**PE O-20:2_22:6**

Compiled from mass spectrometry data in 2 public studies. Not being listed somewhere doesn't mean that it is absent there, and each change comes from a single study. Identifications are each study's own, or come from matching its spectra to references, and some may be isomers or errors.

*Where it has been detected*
• skeletal muscle (Danio rerio); 1 study
• adrenal gland (Mus musculus); 1 study
• brown adipose tissue (Mus musculus); 1 study
• kidney (Mus musculus); 1 study
• skeletal muscle (Mus musculus); 1 study